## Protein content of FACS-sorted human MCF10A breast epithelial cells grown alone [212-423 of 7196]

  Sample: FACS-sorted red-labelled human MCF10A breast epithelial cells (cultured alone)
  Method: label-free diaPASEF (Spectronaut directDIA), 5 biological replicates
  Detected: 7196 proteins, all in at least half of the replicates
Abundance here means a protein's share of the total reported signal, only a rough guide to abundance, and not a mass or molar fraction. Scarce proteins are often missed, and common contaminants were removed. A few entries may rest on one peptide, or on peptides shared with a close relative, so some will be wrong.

212. FKBP4 (Peptidyl-prolyl cis-trans isomerase FKBP4); 0.091%
213. SRSF1 (Serine/arginine-rich splicing factor 1); 0.091%
214. RPL34 (Large ribosomal subunit protein eL34); 0.089%
215. RPS8 (Small ribosomal subunit protein eS8); 0.089%
216. H3-7 (Histone H3-7); 0.089%
217. FAU (Ubiquitin-like FUBI-ribosomal protein eS30 fusion protein); 0.088%
218. RTN4 (Reticulon-4); 0.088%
219. RPS5 (Small ribosomal subunit protein uS7); 0.087%
220. RPL36 (Large ribosomal subunit protein eL36); 0.087%
221. CLIC1 (Chloride intracellular channel protein 1); 0.087%
222. SERBP1 (SERPINE1 mRNA-binding protein 1); 0.087%
223. APRT (Adenine phosphoribosyltransferase); 0.087%
224. RPS2 (Small ribosomal subunit protein uS5); 0.087%
225. DDX39A (ATP-dependent RNA helicase DDX39A); 0.086%
226. RPS7 (Small ribosomal subunit protein eS7); 0.086%
227. RUVBL1 (RuvB-like 1); 0.086%
228. EEF1D (Elongation factor 1-delta); 0.085%
229. FLNA (Filamin-A); 0.085%
230. RBMX (RNA-binding motif protein, X chromosome); 0.085%
231. HNRNPL (Heterogeneous nuclear ribonucleoprotein L); 0.084%
232. HADHA (Trifunctional enzyme subunit alpha, mitochondrial); 0.084%
233. GDI2 (Rab GDP dissociation inhibitor beta); 0.084%
234. MT-CO2 (Cytochrome c oxidase subunit 2); 0.083%
235. HDGF (Hepatoma-derived growth factor); 0.083%
236. AKR1C1 (Aldo-keto reductase family 1 member C1); 0.082%
237. EIF2S1 (Eukaryotic translation initiation factor 2 subunit 1); 0.082%
238. ATP5PB (ATP synthase peripheral stalk subunit b, mitochondrial); 0.082%
239. RNH1 (Ribonuclease inhibitor); 0.082%
240. NPM1 (Nucleophosmin); 0.082%
241. H2AZ1/H2AZ2 (Histone H2A.Z); 0.081%
242. SOD1 (Superoxide dismutase [Cu-Zn]); 0.081%
243. PDIA6 (Protein disulfide-isomerase A6); 0.08%
244. RPS10 (Small ribosomal subunit protein eS10); 0.08%
245. UQCRC1 (Cytochrome b-c1 complex subunit 1, mitochondrial); 0.08%
246. UQCRFS1 (Cytochrome b-c1 complex subunit Rieske, mitochondrial); 0.079%
247. OLA1 (Obg-like ATPase 1); 0.079%
248. DLAT (Dihydrolipoyllysine-residue acetyltransferase component of pyruvate dehydrogenase complex, mitochondrial); 0.079%
249. BSG (Basigin); 0.078%
250. PABPC1 (Polyadenylate-binding protein 1); 0.078%
251. FLNB (Filamin-B); 0.077%
252. ATP5MG (ATP synthase F(0) complex subunit g, mitochondrial); 0.077%
253. C1QBP (Complement component 1 Q subcomponent-binding protein, mitochondrial); 0.077%
254. GLUD1 (Glutamate dehydrogenase 1, mitochondrial); 0.076%
255. XRCC5 (X-ray repair cross-complementing protein 5); 0.076%
256. DECR1 (2,4-dienoyl-CoA reductase [(3E)-enoyl-CoA-producing], mitochondrial); 0.075%
257. DPP8 (Dipeptidyl peptidase 8); 0.075%
258. RAB7A (Ras-related protein Rab-7a); 0.075%
259. RPL6 (Large ribosomal subunit protein eL6); 0.075%
260. PDIA4 (Protein disulfide-isomerase A4); 0.075%
261. MTHFD1 (C-1-tetrahydrofolate synthase, cytoplasmic); 0.074%
262. RPL28 (Large ribosomal subunit protein eL28); 0.074%
263. EPRS1 (Bifunctional glutamate/proline--tRNA ligase); 0.073%
264. ST13 (Hsc70-interacting protein); 0.073%
265. ATP5F1C (ATP synthase F(1) complex subunit gamma, mitochondrial); 0.073%
266. ETFB (Electron transfer flavoprotein subunit beta); 0.073%
267. MYH10 (Myosin-10); 0.073%
268. HNRNPA3 (Heterogeneous nuclear ribonucleoprotein A3); 0.073%
269. PTMS (Parathymosin); 0.073%
270. HNRNPF (Heterogeneous nuclear ribonucleoprotein F); 0.073%
271. DSTN (Destrin); 0.072%
272. RPL23 (Large ribosomal subunit protein uL14); 0.072%
273. SRSF7 (Serine/arginine-rich splicing factor 7); 0.072%
274. RAD23B (UV excision repair protein RAD23 homolog B); 0.072%
275. RAB5B (Ras-related protein Rab-5B); 0.072%
276. EPHX1 (Epoxide hydrolase 1); 0.072%
277. TPM3 (Tropomyosin alpha-3 chain); 0.072%
278. DHCR7 (7-dehydrocholesterol reductase); 0.071%
279. IARS1 (Isoleucine--tRNA ligase, cytoplasmic); 0.071%
280. RPL5 (Large ribosomal subunit protein uL18); 0.071%
281. DPYSL2 (Dihydropyrimidinase-related protein 2); 0.071%
282. PRKCSH (Glucosidase 2 subunit beta); 0.071%
283. YWHAG (14-3-3 protein gamma); 0.071%
284. HK1 (Hexokinase-1); 0.07%
285. DARS1 (Aspartate--tRNA ligase, cytoplasmic); 0.07%
286. RAB11A (Ras-related protein Rab-11A); 0.07%
287. CKMT1A (Creatine kinase U-type, mitochondrial); 0.07%
288. AK2 (Adenylate kinase 2, mitochondrial); 0.069%
289. RAP1B (Ras-related protein Rap-1b); 0.069%
290. COX4I1 (Cytochrome c oxidase subunit 4 isoform 1, mitochondrial); 0.069%
291. SEC61A1 (Protein transport protein Sec61 subunit alpha isoform 1); 0.069%
292. SFPQ (Splicing factor, proline- and glutamine-rich); 0.069%
293. DUSP7 (Dual specificity protein phosphatase 7); 0.069%
294. CKAP4 (Cytoskeleton-associated protein 4); 0.068%
295. IMPDH2 (Inosine-5'-monophosphate dehydrogenase 2); 0.068%
296. SQOR (Sulfide:quinone oxidoreductase, mitochondrial); 0.068%
297. MATR3 (Matrin-3); 0.068%
298. RPS27L (Ribosomal protein eS27-like); 0.068%
299. LRPPRC (Leucine-rich PPR motif-containing protein, mitochondrial); 0.067%
300. GANAB (Neutral alpha-glucosidase AB); 0.067%
301. FUS (RNA-binding protein FUS); 0.067%
302. HINT1 (Adenosine 5'-monophosphoramidase HINT1); 0.067%
303. LTA4H (Leukotriene A-4 hydrolase); 0.067%
304. DDOST (Dolichyl-diphosphooligosaccharide--protein glycosyltransferase 48 kDa subunit); 0.066%
305. RAB1A (Ras-related protein Rab-1A); 0.066%
306. CACYBP (Calcyclin-binding protein); 0.066%
307. RDX (Radixin); 0.066%
308. COX6C (Cytochrome c oxidase subunit 6C); 0.066%
309. RPL27 (Large ribosomal subunit protein eL27); 0.066%
310. ACTBL2 (Beta-actin-like protein 2); 0.066%
311. LASP1 (LIM and SH3 domain protein 1); 0.066%
312. TOP1MT (DNA topoisomerase I, mitochondrial); 0.065%
313. RSL1D1 (Ribosomal L1 domain-containing protein 1); 0.065%
314. DDX3X (ATP-dependent RNA helicase DDX3X); 0.065%
315. HSP90AB4P (Putative heat shock protein HSP 90-beta 4); 0.065%
316. MGST1 (Microsomal glutathione S-transferase 1); 0.065%
317. SNRPD3 (Small nuclear ribonucleoprotein Sm D3); 0.065%
318. ASS1 (Argininosuccinate synthase); 0.064%
319. PTGES3 (Prostaglandin E synthase 3); 0.064%
320. RHOC (Rho-related GTP-binding protein RhoC); 0.064%
321. CLTCL1 (Clathrin heavy chain 2); 0.064%
322. SSBP1 (Single-stranded DNA-binding protein, mitochondrial); 0.063%
323. ECH1 (Delta(3,5)-Delta(2,4)-dienoyl-CoA isomerase, mitochondrial); 0.063%
324. SND1 (Staphylococcal nuclease domain-containing protein 1); 0.063%
325. DDX21 (Nucleolar RNA helicase 2); 0.063%
326. NME1 (Nucleoside diphosphate kinase A); 0.063%
327. RNPEP (Aminopeptidase B); 0.063%
328. SSB (Lupus La protein); 0.063%
329. SNRPB (Small nuclear ribonucleoprotein-associated proteins B and B'); 0.063%
330. RPL38 (Large ribosomal subunit protein eL38); 0.062%
331. PSMD14 (26S proteasome non-ATPase regulatory subunit 14); 0.062%
332. GART (Trifunctional purine biosynthetic protein adenosine-3); 0.062%
333. MACF1 (Microtubule-actin cross-linking factor 1, isoforms 1/2/3/4/5); 0.062%
334. SLC22A8 (Organic anion transporter 3); 0.062%
335. HNRNPH1 (Heterogeneous nuclear ribonucleoprotein H); 0.062%
336. PDHB (Pyruvate dehydrogenase E1 component subunit beta, mitochondrial); 0.061%
337. EIF4A3 (Eukaryotic initiation factor 4A-III); 0.061%
338. ITGB4 (Integrin beta-4); 0.061%
339. EIF2S3 (Eukaryotic translation initiation factor 2 subunit 3); 0.061%
340. MAP2K7 (Dual specificity mitogen-activated protein kinase kinase 7); 0.06%
341. PSMC5 (26S proteasome regulatory subunit 8); 0.06%
342. EZR (Ezrin); 0.06%
343. DDB1 (DNA damage-binding protein 1); 0.06%
344. EIF3E (Eukaryotic translation initiation factor 3 subunit E); 0.06%
345. RPN2 (Dolichyl-diphosphooligosaccharide--protein glycosyltransferase subunit 2); 0.059%
346. SRSF6 (Serine/arginine-rich splicing factor 6); 0.059%
347. ESD (S-formylglutathione hydrolase); 0.059%
348. SRSF2 (Serine/arginine-rich splicing factor 2); 0.059%
349. G6PD (Glucose-6-phosphate 1-dehydrogenase); 0.058%
350. PLIN3 (Perilipin-3); 0.058%
351. HNRNPH3 (Heterogeneous nuclear ribonucleoprotein H3); 0.058%
352. ITGB1 (Integrin beta-1); 0.058%
353. IARS2 (Isoleucine--tRNA ligase, mitochondrial); 0.058%
354. PDHA1 (Pyruvate dehydrogenase E1 component subunit alpha, somatic form, mitochondrial); 0.058%
355. LARS1 (Leucine--tRNA ligase, cytoplasmic); 0.057%
356. IDH1 (Isocitrate dehydrogenase [NADP] cytoplasmic); 0.057%
357. SLC16A3 (Monocarboxylate transporter 4); 0.056%
358. LGALS1 (Galectin-1); 0.056%
359. ACADM (Medium-chain specific acyl-CoA dehydrogenase, mitochondrial); 0.056%
360. FABP5 (Fatty acid-binding protein 5); 0.056%
361. RARS1 (Arginine--tRNA ligase, cytoplasmic); 0.056%
362. ACAT2 (Acetyl-CoA acetyltransferase, cytosolic); 0.056%
363. GOT1 (Aspartate aminotransferase, cytoplasmic); 0.056%
364. SNRPA (U1 small nuclear ribonucleoprotein A); 0.055%
365. PRDX3 (Thioredoxin-dependent peroxide reductase, mitochondrial); 0.055%
366. GNB2 (Guanine nucleotide-binding protein G(I)/G(S)/G(T) subunit beta-2); 0.055%
367. TRIM28 (Transcription intermediary factor 1-beta); 0.055%
368. ANP32B (Acidic leucine-rich nuclear phosphoprotein 32 family member B); 0.055%
369. ACADVL (Very long-chain specific acyl-CoA dehydrogenase, mitochondrial); 0.055%
370. MAPK1 (Mitogen-activated protein kinase 1); 0.055%
371. RPL29 (Large ribosomal subunit protein eL29); 0.055%
372. RPS17 (Small ribosomal subunit protein eS17); 0.054%
373. ETFA (Electron transfer flavoprotein subunit alpha, mitochondrial); 0.054%
374. UQCRC2 (Cytochrome b-c1 complex subunit 2, mitochondrial); 0.053%
375. PRKDC (DNA-dependent protein kinase catalytic subunit); 0.053%
376. STMN1 (Stathmin); 0.053%
377. SRM (Spermidine synthase); 0.053%
378. MYL12B/MYL12A (Myosin regulatory light chain 12B); 0.053%
379. ACSL4 (Long-chain-fatty-acid--CoA ligase 4); 0.053%
380. VCL (Vinculin); 0.053%
381. UBE2V1 (Ubiquitin-conjugating enzyme E2 variant 1); 0.053%
382. GPX1 (Glutathione peroxidase 1); 0.053%
383. FUBP1 (Far upstream element-binding protein 1); 0.052%
384. PFKP (ATP-dependent 6-phosphofructokinase, platelet type); 0.052%
385. YARS1 (Tyrosine--tRNA ligase, cytoplasmic); 0.052%
386. APMAP (Adipocyte plasma membrane-associated protein); 0.052%
387. CAP1 (Adenylyl cyclase-associated protein 1); 0.052%
388. PHGDH (D-3-phosphoglycerate dehydrogenase); 0.052%
389. CAPZB (F-actin-capping protein subunit beta); 0.052%
390. HARS1 (Histidine--tRNA ligase, cytoplasmic); 0.052%
391. RAC1 (Ras-related C3 botulinum toxin substrate 1); 0.052%
392. PABPC4 (Polyadenylate-binding protein 4); 0.052%
393. CSTB (Cystatin-B); 0.051%
394. WDR1 (WD repeat-containing protein 1); 0.051%
395. PPA2 (Inorganic pyrophosphatase 2, mitochondrial); 0.051%
396. AK3 (GTP:AMP phosphotransferase AK3, mitochondrial); 0.051%
397. PTMA (Prothymosin alpha); 0.051%
398. TUBA4A (Tubulin alpha-4A chain); 0.051%
399. IQGAP1 (Ras GTPase-activating-like protein IQGAP1); 0.051%
400. NARS1 (Asparagine--tRNA ligase, cytoplasmic); 0.05%
401. DYNC1H1 (Cytoplasmic dynein 1 heavy chain 1); 0.05%
402. ILF3 (Interleukin enhancer-binding factor 3); 0.05%
403. DHCR24 (Delta(24)-sterol reductase); 0.05%
404. SNRPD2 (Small nuclear ribonucleoprotein Sm D2); 0.05%
405. ATP2A2 (Sarcoplasmic/endoplasmic reticulum calcium ATPase 2); 0.049%
406. ATIC (Bifunctional purine biosynthesis protein ATIC); 0.049%
407. DHX15 (ATP-dependent RNA helicase DHX15); 0.049%
408. CASZ1 (Zinc finger protein castor homolog 1); 0.049%
409. TMED9 (Transmembrane emp24 domain-containing protein 9); 0.049%
410. ANP32A (Acidic leucine-rich nuclear phosphoprotein 32 family member A); 0.049%
411. SSR1 (Translocon-associated protein subunit alpha); 0.049%
412. PUF60 (Poly(U)-binding-splicing factor PUF60); 0.049%
413. PSMA3 (Proteasome subunit alpha type-3); 0.049%
414. ARPC4 (Actin-related protein 2/3 complex subunit 4); 0.048%
415. CAPZA2 (F-actin-capping protein subunit alpha-2); 0.048%
416. SF3B2 (Splicing factor 3B subunit 2); 0.048%
417. CSE1L (Exportin-2); 0.048%
418. ALDH7A1 (Alpha-aminoadipic semialdehyde dehydrogenase); 0.048%
419. KPNB1 (Importin subunit beta-1); 0.047%
420. ERGIC1 (Endoplasmic reticulum-Golgi intermediate compartment protein 1); 0.047%
421. ANPEP (Aminopeptidase N); 0.047%
422. ACO2 (Aconitate hydratase, mitochondrial); 0.047%
423. PDCD4 (Programmed cell death protein 4); 0.047%